# Hippocampal proteome of female Tg-SwDI mice versus wild-type mice

Tg-SwDI mice express human amyloid precursor protein carrying the Swedish familial Alzheimer mutation together with the Dutch and Iowa mutations, which drive amyloid deposition in blood vessel walls (cerebral amyloid angiopathy). Hippocampi from presymptomatic female transgenic mice were compared with those from age- and sex-matched wild-type C57BL/6J mice, both groups receiving placebo.

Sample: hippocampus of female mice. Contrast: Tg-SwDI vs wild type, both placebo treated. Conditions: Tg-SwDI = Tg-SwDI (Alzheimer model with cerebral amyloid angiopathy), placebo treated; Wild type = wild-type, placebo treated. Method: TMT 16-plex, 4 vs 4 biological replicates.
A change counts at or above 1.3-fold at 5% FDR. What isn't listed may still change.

Of 4014 proteins compared, 62 were higher and 4 lower in “Tg-SwDI” than in “Wild type”.

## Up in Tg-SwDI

| gene name | name | fold change | replicates agreeing |
| --- | --- | --- | --- |
| Gfap | Glial fibrillary acidic protein | 3.7× | 4/4 |
| Htra1 | Serine protease HTRA1 | 3.2× | 4/4 |
| Vim | Vimentin | 2.3× | 4/4 |
| Cd14 | Monocyte differentiation antigen CD14 | 2.3× | 4/4 |
| C1qc | Complement C1q subcomponent subunit C | 2.2× | 4/4 |
| Apoe | Apolipoprotein E | 2.2× | 4/4 |
| C1qb | Complement C1q subcomponent subunit B | 2.1× | 4/4 |
| C1qa | Complement C1q subcomponent subunit A | 2.1× | 4/4 |
| Ifit3 | Interferon-induced protein with tetratricopeptide repeats 3 | 2× | 4/4 |
| S100a6 | Protein S100-A6 | 2× | 4/4 |
| Rida | 2-iminobutanoate/2-iminopropanoate deaminase | 2× | 4/4 |
| Hexb | Beta-hexosaminidase subunit beta | 1.9× | 4/4 |
| Pycard | Apoptosis-associated speck-like protein containing a CARD | 1.8× | 4/4 |
| B2m | Beta-2-microglobulin | 1.8× | 4/4 |
| Prdx6 | Peroxiredoxin-6 | 1.7× | 4/4 |
| Dock2 | Dedicator of cytokinesis protein 2 | 1.7× | 4/4 |
| Plek | Pleckstrin | 1.7× | 4/4 |
| Ctss | Cathepsin S | 1.7× | 4/4 |
| Arpc1b | Actin-related protein 2/3 complex subunit 1B | 1.7× | 4/4 |
| Pltp | Phospholipid transfer protein | 1.7× | 4/4 |
| Slc14a1 | Urea transporter 1 | 1.7× | 4/4 |
| Lag3 | Lymphocyte activation gene 3 protein | 1.7× | 4/4 |
| Anxa3 | Annexin A3 | 1.6× | 4/4 |
| Ctsd | Cathepsin D | 1.6× | 4/4 |
| C4b | Complement C4-B | 1.6× | 4/4 |
| Lcp1 | Plastin-2 | 1.6× | 4/4 |
| Cd180 | CD180 antigen | 1.6× | 4/4 |
| Clu | Clusterin | 1.5× | 4/4 |
| Fabp7 | Fatty acid-binding protein, brain | 1.5× | 4/4 |
| Anxa4 | Annexin A4 | 1.5× | 4/4 |
| S100a1 | Protein S100-A1 | 1.5× | 4/4 |
| Ugdh | UDP-glucose 6-dehydrogenase | 1.5× | 4/4 |
| Cryzl2 | Quinone oxidoreductase-like protein 2 | 1.5× | 4/4 |
| Hexa | Beta-hexosaminidase subunit alpha | 1.5× | 4/4 |
| Msn | Moesin | 1.5× | 4/4 |
| Cd44 | CD44 antigen | 1.5× | 4/4 |
| Grin2d | Glutamate receptor ionotropic, NMDA 2D | 1.5× | 4/4 |
| Adss1 | Adenylosuccinate synthetase isozyme 1 | 1.4× | 4/4 |
| Itgam | Integrin alpha-M | 1.4× | 4/4 |
| Ctnna1 | Catenin alpha-1 | 1.4× | 4/4 |
| S100a13 | Protein S100-A13 | 1.4× | 4/4 |
| Flnc | Filamin-C | 1.4× | 4/4 |
| Cd68 | Macrosialin | 1.4× | 4/4 |
| H2-Q10 | H-2 class I histocompatibility antigen, Q10 alpha chain | 1.4× | 4/4 |
| Ugt1a7 | UDP-glucuronosyltransferase 1A7 | 1.4× | 4/4 |
| Anxa5 | Annexin A5 | 1.4× | 4/4 |
| Gjb6 | Gap junction beta-6 protein | 1.4× | 4/4 |
| Lamp1 | Lysosome-associated membrane glycoprotein 1 | 1.4× | 4/4 |
| Lgmn | Legumain | 1.4× | 4/4 |
| Aqp4 | Aquaporin-4 | 1.4× | 4/4 |
| Ctsl | Procathepsin L | 1.3× | 4/4 |
| Dbi | Acyl-CoA-binding protein | 1.3× | 4/4 |
| Sfxn5 | Sideroflexin-5 | 1.3× | 4/4 |
| Man2b1 | Lysosomal alpha-mannosidase | 1.3× | 4/4 |
| Gstm1 | Glutathione S-transferase Mu 1 | 1.3× | 4/4 |
| Dhrs1 | Dehydrogenase/reductase SDR family member 1 | 1.3× | 4/4 |
| Stat3 | Signal transducer and activator of transcription 3 | 1.3× | 4/4 |
| Arhgdib | Rho GDP-dissociation inhibitor 2 | 1.3× | 4/4 |
| Fermt3 | Fermitin family homolog 3 | 1.3× | 4/4 |
| S100b | Protein S100-B | 1.3× | 4/4 |
| Arhgap25 | Rho GTPase-activating protein 25 | 1.3× | 4/4 |
| Mvp | Major vault protein | 1.3× | 4/4 |

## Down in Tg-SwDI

| gene | description | fold change | replicates agreeing |
| --- | --- | --- | --- |
| Hpca | Neuron-specific calcium-binding protein hippocalcin | 1.4× | 4/4 |
| Ngef | Ephexin-1 | 1.4× | 4/4 |
| Serpina3m | Serine protease inhibitor A3M | 1.3× | 4/4 |
| Ptms | Parathymosin | 1.3× | 4/4 |

Most increases are markers of reactive astrocytes (Gfap, vimentin, Aqp4, Fabp7) and of activated microglia, including the C1q complement subunits, Cd14, Cd68, cathepsins S and D, Hexb and Dock2, alongside Apoe and clusterin, which bind amyloid. Together these describe a neuroinflammatory glial response to amyloid, and part of the shift probably reflects more glial cells in the tissue rather than changed expression per cell. Transgenic mice given the carbonic anhydrase inhibitors acetazolamide or methazolamide carried much of the same change.